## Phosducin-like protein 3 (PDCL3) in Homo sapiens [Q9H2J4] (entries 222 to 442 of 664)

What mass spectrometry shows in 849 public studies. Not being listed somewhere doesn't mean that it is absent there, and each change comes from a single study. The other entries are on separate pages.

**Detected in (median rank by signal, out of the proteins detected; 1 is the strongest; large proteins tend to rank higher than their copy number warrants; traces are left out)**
- HPAF-II cells — rank 1300 of 1900 (1 study)
- T-ALL cells — rank 2600 of 7500 (1 study)
- MCF-7 cells — rank 2100 of 4800 (28 studies, middle half 1700 to 2600)
- SK-MEL-28 cells — rank 3100 of 11000 (1 study)
- AGS cells — rank 2200 of 5300 (3 studies, 1900 to 2400)
- HCT-15 cells — rank 2300 of 5900 (2 studies, 1100 to 3600)
- iPSC-derived neural cells — rank 2800 of 8300 (1 study)
- AC16 cells (Homo sapiens with Severe acute respiratory syndrome coronavirus 2) — rank 2000 of 4400 (1 study)
- ChiPS4 cells — rank 1900 of 3900 (1 study)
- C1R cells — rank 1500 of 2200 (1 study)
- NCI-H2030 cells — rank 2300 of 5600 (2 studies, 2000 to 2600)
- OCI-Ly1 cells — rank 2700 of 7900 (1 study)
- DLD-1 cells — rank 2500 of 6600 (5 studies, 1400 to 4200)
- MCF7 and T47D cells — rank 2700 of 7400 (1 study)
- SK-BR-3 cells — rank 2300 of 5600 (3 studies, 1800 to 2400)
- WM-266-4 cells — rank 1500 of 2500 (1 study)
- HMEC-1 cells — rank 1800 of 3300 (1 study)
- LS1034 cells — rank 2800 of 7900 (1 study)
- MEL202 R625G-DEG cells — rank 2800 of 7900 (1 study)
- ME-1 cells — rank 2400 of 5800 (1 study)
- KARPAS-45 cells — rank 1800 of 3400 (1 study)
- osteoblasts — rank 2600 of 7100 (1 study)
- colon organoids — rank 2700 of 7500 (1 study)
- HFFF-TERT fibroblasts (Homo sapiens with Vaccinia virus) — rank 2600 of 6900 (2 studies, 1700 to 3500)
- U-87 MG cells — rank 2800 of 7900 (2 studies, 1800 to 3700)
- lentoid bodies — rank 2900 of 8700 (1 study)
- naive T cells — rank 2300 of 5400 (1 study)
- Ramos cells — rank 2100 of 4500 (5 studies, 1500 to 4200)
- Mono-Mac-6 cells — rank 2400 of 6000 (1 study)
- SNU-423 cells — rank 2500 of 6600 (1 study)
- myotubes — rank 2200 of 4800 (1 study)
- HSB-2 cells — rank 1800 of 3300 (1 study)
- microglia — rank 2700 of 7200 (1 study)
- epithelial cells — rank 1700 of 2900 (1 study)
- AML cells — rank 2400 of 5800 (4 studies, 2000 to 3500)
- UT-7 cells — rank 2400 of 5900 (1 study)
- skin fibroblasts — rank 2300 of 5100 (4 studies, 1800 to 2700)
- BT-20 cells — rank 2800 of 8100 (1 study)
- THP-1 cells (Homo sapiens with Mycobacterium marinum) — rank 1700 of 3100 (1 study)
- HK-2 cells (Homo sapiens with Severe acute respiratory syndrome coronavirus 2) — rank 2100 of 4300 (1 study)
- SK-N-BE(2) cells — rank 2600 of 6600 (2 studies, 2000 to 3100)
- HFFF-TERT fibroblasts (Homo sapiens with Human betaherpesvirus 5) — rank 2600 of 7000 (2 studies, 2400 to 2800)
- Caki-2 cells — rank 1800 of 3300 (1 study)
- LP-1 cells — rank 2900 of 8100 (1 study)
- VCaP cells — rank 2500 of 6300 (2 studies)
- tumor pericytes — rank 2400 of 5600 (1 study)
- MM6 cells — rank 2400 of 5900 (1 study)
- HFFF-TERT fibroblasts — rank 2600 of 6900 (2 studies, 1700 to 3600)
- T47D cells — rank 2400 of 5600 (5 studies, 1600 to 3300)
- ovarian clear cell carcinoma cells — rank 2500 of 6100 (1 study)
- U251 cells — rank 2400 of 5400 (3 studies, 1600 to 2400)
- iPSC-derived cardiomyocyte differentiation culture — rank 2100 of 4400 (1 study)
- MO3.13 cells — rank 1800 of 3200 (1 study)
- HEK293T cells (Homo sapiens with Severe acute respiratory syndrome coronavirus 2) — rank 2300 of 5200 (1 study)
- double-positive cells — rank 2400 of 5800 (1 study)
- prostate tumor orthograft (Homo sapiens with Mus musculus) — rank 1700 of 3000 (1 study)
- IMR-90 cells — rank 2800 of 7500 (1 study)
- LPS141 cells — rank 2600 of 6600 (1 study)
- HFFF2 cells — rank 2600 of 6700 (1 study)
- HEL92.1.7 cells — rank 2500 of 5800 (1 study)
- gastric cancer cell lines — rank 2800 of 7500 (1 study)
- LM3 cells — rank 2400 of 5300 (1 study)
- neuroblastoma cells — rank 2000 of 3800 (1 study)
- prostate cancer organoids — rank 2700 of 7100 (1 study)
- dental pulp stem cells — rank 2100 of 4400 (1 study)
- iPSC-derived neuronal cells — rank 2900 of 7600 (1 study)
- brain microvascular endothelial cells — rank 2300 of 4900 (5 studies, 1800 to 2400)
- A549-hACE2 cells (Homo sapiens with Severe acute respiratory syndrome coronavirus 2) — rank 2700 of 6700 (1 study)
- NB1 cells — rank 3000 of 8300 (2 studies, 2400 to 3600)
- SET-2 cells — rank 2500 of 5900 (1 study)
- A375 cells — rank 2500 of 6000 (12 studies, middle half 2200 to 3000)
- HUVEC — rank 2700 of 6500 (5 studies, 1700 to 3700)
- HD-MB03 cells — rank 2200 of 4300 (2 studies, 2000 to 2300)
- Caco-2 cells — rank 2500 of 5700 (4 studies, 1300 to 2900)
- pluripotent stem cell-derived neurons — rank 2100 of 4100 (1 study)
- bone marrow mesenchymal stem cells — rank 2500 of 5500 (2 studies, 2300 to 2600)
- SIG-M5 cells — rank 2500 of 5800 (1 study)
- A549 cells (Homo sapiens with Influenza A virus) — rank 2800 of 7100 (4 studies, 1800 to 4900)
- HepG2 cells — rank 2800 of 7200 (15 studies, middle half 2100 to 3700)
- Caki-1 cells — rank 1900 of 3400 (1 study)
- RCC4 cells — rank 2600 of 6300 (1 study)
- SUM159PT cells — rank 2500 of 5600 (5 studies, 1700 to 2700)
- A549-hACE2 cells — rank 2700 of 6700 (1 study)
- THP-1 cells (Homo sapiens with Semliki Forest virus) — rank 2300 of 4900 (1 study)
- dermal lymphatic endothelial cells — rank 2300 of 4600 (1 study)
- left ventricle myocardium — rank 1800 of 2800 (1 study)
- iPSC-derived neurons — rank 2800 of 6900 (5 studies, 1800 to 3600)
- iPSC-derived midbrain progenitor cells — rank 2700 of 6700 (1 study)
- bone marrow mesenchymal stromal cells — rank 2600 of 5800 (1 study)
- Ewing sarcoma cells — rank 2900 of 7300 (1 study)
- lung microvascular endothelial cells — rank 2300 of 4600 (1 study)
- brain organoids (Homo sapiens with Oropouche virus) — rank 2400 of 5200 (1 study)
- NCI-H1650 cells — rank 2000 of 3300 (1 study)
- OPM-2 cells — rank 3000 of 8100 (1 study)
- HFF-1 cells — rank 2500 of 5400 (3 studies, 1400 to 4900)
- mesangial cells — rank 2800 of 6800 (1 study)
- TT cells — rank 3100 of 8100 (1 study)
- THP-1 macrophages — rank 2500 of 5200 (6 studies, 2000 to 3400)
- HPAC cells — rank 2700 of 6100 (1 study)
- coronary artery smooth muscle cells — rank 2100 of 3600 (2 studies, 1900 to 2200)
- differentiated neural progenitor cells — rank 2700 of 5900 (1 study)
- thymus — rank 1900 of 3100 (1 study)
- sperm — rank 2900 of 6800 (2 studies, 1400 to 4400)
- kidney tubular epithelial cells — rank 3300 of 9200 (1 study)
- H441 cells — rank 3100 of 7700 (2 studies, 2700 to 3400)
- brain endothelial cells — rank 3200 of 8500 (1 study)
- N/TERT keratinocytes — rank 2400 of 4700 (1 study)
- 143B cells — rank 2400 of 4500 (1 study)
- neurons — rank 2700 of 5800 (1 study)
- fibroblasts — rank 3000 of 7000 (4 studies, 2500 to 3500)
- OECM-1 cells — rank 2900 of 6700 (1 study)
- ECRF24 cells — rank 2000 of 3300 (1 study)
- peripheral blood mononuclear cells — rank 2800 of 6300 (3 studies, 1900 to 3400)
- medulloblastoma — rank 3100 of 7700 (2 studies, 2600 to 3600)
- pancreatic cancer cell lines — rank 2100 of 3500 (1 study)
- HT-29 cells — rank 3200 of 8300 (4 studies, 2200 to 4300)
- cultured cancer cells — rank 3200 of 8300 (1 study)
- pleura — rank 2600 of 5500 (1 study)
- SK-MEL-2 cells — rank 2900 of 6600 (1 study)
- RERF-LC-KJ cells — rank 2000 of 3300 (1 study)
- colon goblet cells — rank 2900 of 6800 (1 study)
- H460 cells — rank 2900 of 6500 (1 study)
- H1792 cells — rank 1900 of 2900 (1 study)
- low-grade serous ovarian cancer cells — rank 2100 of 3400 (1 study)
- MDA-MB-415 cells — rank 2300 of 4000 (1 study)
- iPSC-derived macrophages — rank 2800 of 6100 (2 studies, 1900 to 3700)
- ACHN cells — rank 2100 of 3400 (1 study)
- K029A cells — rank 2900 of 6600 (1 study)
- DKFZ-BT40 cells — rank 2700 of 5600 (1 study)
- PL-21 cells — rank 2800 of 5700 (1 study)
- MDA-MB-231-LM2 cells — rank 2700 of 5600 (1 study)
- SiHa cells (Homo sapiens with Human papillomavirus type 16) — rank 2300 of 3900 (1 study)
- bone marrow plasma cells — rank 2800 of 5900 (1 study)
- BT40 cells — rank 2500 of 4600 (1 study)
- Calu-3 cells — rank 3200 of 7400 (2 studies, 2700 to 3600)
- MM.1S cells — rank 2800 of 5900 (7 studies, 2200 to 3500)
- endothelial colony forming cells — rank 3400 of 8300 (1 study)
- aortic endothelial cells — rank 2900 of 6100 (2 studies, 2200 to 3600)
- Caco-2 cells (Homo sapiens with Severe acute respiratory syndrome coronavirus 2) — rank 2600 of 5100 (4 studies, 2000 to 3100)
- pancreatic duct-like organoids — rank 2600 of 5200 (2 studies, 2500 to 2800)
- placenta barrier model — rank 3100 of 7000 (1 study)
- ML-2 cells — rank 2800 of 5800 (1 study)
- patient-derived tumoroids — rank 3000 of 6600 (1 study)
- fibroblasts (Homo sapiens with Murine respirovirus) — rank 3200 of 7300 (1 study)
- EA.hy926 cells — rank 3300 of 7900 (2 studies, 2800 to 3800)
- H1975 cells — rank 2100 of 3000 (1 study)
- glioblastoma primary cells — rank 2100 of 3200 (1 study)
- urothelial cells — rank 3300 of 7500 (1 study)
- MCF10A cells — rank 3200 of 7200 (5 studies, 1400 to 3900)
- RPTEC/TERT1 cells — rank 2400 of 4000 (1 study)
- Hep3B2.1-7 cells — rank 3100 of 6600 (1 study)
- kidney endothelial cells — rank 3500 of 8500 (1 study)
- bronchial epithelial cells (Homo sapiens with Severe acute respiratory syndrome coronavirus 2) — rank 2800 of 5400 (1 study)
- HBEC3-KT cells — rank 2600 of 4600 (1 study)
- BT-549 cells — rank 3200 of 7000 (3 studies, 1400 to 3700)
- iPSC-derived midbrain dopaminergic neurons — rank 3200 of 6800 (2 studies, 2300 to 4000)
- HUVEC-CS cells — rank 2900 of 5900 (1 study)
- KMS-34 cells — rank 2600 of 4700 (1 study)
- EGI-1 cells — rank 2900 of 5800 (1 study)
- RKO cells — rank 3100 of 6500 (6 studies, 1800 to 3800)
- colorectal cancer organoids — rank 3000 of 6300 (2 studies, 2900 to 3200)
- ALL-SIL cells — rank 2200 of 3300 (1 study)
- Huh7 xenograft tumor (Homo sapiens with Mus musculus) — rank 2500 of 4400 (1 study)
- KYSE-270 cells — rank 3500 of 8300 (1 study)
- OE33 cells — rank 2600 of 4600 (2 studies, 2400 to 2800)
- skin organoid epidermis — rank 3300 of 7100 (1 study)
- lung endothelial cells — rank 3600 of 8500 (1 study)
- TIG-3 cells — rank 3200 of 6700 (1 study)
- organotypic epidermis — rank 3200 of 6700 (1 study)
- CD4+ T cells — rank 3400 of 7700 (2 studies, 1900 to 5000)
- keratinocytes — rank 2500 of 4100 (4 studies, 930 to 2700)
- H9 embryonic stem cells — rank 2600 of 4600 (1 study)
- HFF-1 cells (Homo sapiens with Human betaherpesvirus 5) — rank 2800 of 5100 (1 study)
- urothelial cells (Homo sapiens with BK polyomavirus) — rank 3400 of 7500 (1 study)
- colon — rank 2600 of 4400 (3 studies, 2500 to 3700)
- bronchial epithelial cells — rank 2900 of 5500 (1 study)
- iPSC-derived astrocytes — rank 3300 of 6900 (2 studies, 2500 to 4000)
- PNT1A cells — rank 2900 of 5300 (1 study)
- cardiac endothelial cells — rank 3600 of 8400 (1 study)
- bronchial epithelial cells (Homo sapiens with Severe acute respiratory syndrome-related coronavirus) — rank 2900 of 5400 (1 study)
- ERα-CALUX cells — rank 2700 of 4700 (1 study)
- Flp-In T-REx 293 cells — rank 3600 of 8300 (1 study)
- cancer-associated fibroblasts — rank 3300 of 6700 (2 studies, 3100 to 3400)
- AsPC-1 cells — rank 2900 of 5300 (2 studies, 2500 to 3400)
- T2 cells — rank 2700 of 4700 (1 study)
- medulloblastoma tumor — rank 3600 of 8300 (1 study)
- A-498 cells — rank 2900 of 5300 (2 studies, 2000 to 3800)
- C-28/I2 cells — rank 2500 of 3800 (1 study)
- retinal pigment epithelium — rank 3400 of 7100 (1 study)
- luminal progenitor cells — rank 3100 of 5800 (1 study)
- left ventricle — rank 2800 of 4700 (4 studies, 2400 to 3300)
- A673 cells — rank 3100 of 5900 (2 studies, 2600 to 3600)
- SU.86.86 cells — rank 3600 of 7900 (1 study)
- THP-1 macrophages (Homo sapiens with Vaccinia virus) — rank 3400 of 7200 (1 study)
- renal proximal tubular epithelial cells — rank 3500 of 7500 (1 study)
- epidermis of skin equivalent — rank 2500 of 3700 (1 study)
- prostate cancer cells — rank 3700 of 8400 (2 studies, 2800 to 4700)
- HK-2 cells — rank 2800 of 4600 (2 studies, 2600 to 2900)
- Huh7 cells (Homo sapiens with MERS coronavirus) — rank 3400 of 6900 (1 study)
- A549 cells (Homo sapiens with Severe acute respiratory syndrome coronavirus 2) — rank 3200 of 6000 (2 studies, 1900 to 4400)
- liver endothelial cells — rank 3800 of 8400 (1 study)
- iPSC-derived cardiac cells — rank 3400 of 6800 (1 study)
- renal proximal tubular epithelial cells (Homo sapiens with BK polyomavirus) — rank 3600 of 7500 (1 study)
- lung — rank 4100 of 9800 (2 studies, 3900 to 4200)
- cultured breast cell line — rank 3400 of 6900 (1 study)
- NALM-6 cells — rank 3700 of 8100 (1 study)
- AMO-1 cells — rank 3000 of 5300 (1 study)
- umbilical vein endothelial cells — rank 3200 of 5900 (3 studies, 2600 to 3400)
- blood outgrowth endothelial cells — rank 3800 of 8300 (1 study)
- OKF6/TERT1 cells — rank 2700 of 4100 (1 study)
- monocyte-derived macrophages — rank 3200 of 5700 (4 studies, 2900 to 3500)
- tonsil — rank 3000 of 5000 (1 study)
- HMC3 cells — rank 3800 of 8100 (2 studies, 2300 to 5200)
- Panc 10.05 cells — rank 3100 of 5500 (1 study)
- iPSC-derived cardiomyocytes — rank 3400 of 6400 (4 studies, 1900 to 3500)
- cancer cell lines — rank 3500 of 6900 (2 studies, 3100 to 3900)
- mesenchymal stem cells — rank 3500 of 6800 (3 studies, 1800 to 4600)
- low-grade serous ovarian carcinoma cell lines — rank 3100 of 5500 (1 study)
- ovarian tumor — rank 3600 of 7300 (3 studies, 3500 to 3900)
- breast tumor — rank 3500 of 6700 (1 study)
- skin — rank 3100 of 5300 (2 studies, 2900 to 3300)